Dnttip1 (Deoxynucleotidyltransferase terminal-interacting protein 1) in Rattus norvegicus

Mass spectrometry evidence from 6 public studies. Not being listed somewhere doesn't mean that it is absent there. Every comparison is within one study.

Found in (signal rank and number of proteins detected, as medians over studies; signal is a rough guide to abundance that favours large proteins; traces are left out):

- R28 cells	#2200 of 4200 (1 study)
- spermatocytes	#2200 of 4300 (1 study)
- testis	#1800 of 2900 (1 study)
- spermatids	#2400 of 4200 (1 study)
- NR8383 cells	#4000 of 6000 (1 study)
- INS-1E cells	#5800 of 10000 (1 study)

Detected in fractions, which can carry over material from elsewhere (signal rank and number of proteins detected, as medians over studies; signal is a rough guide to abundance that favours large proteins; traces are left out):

- spermatids, manchette	#360 of 1700 (1 study)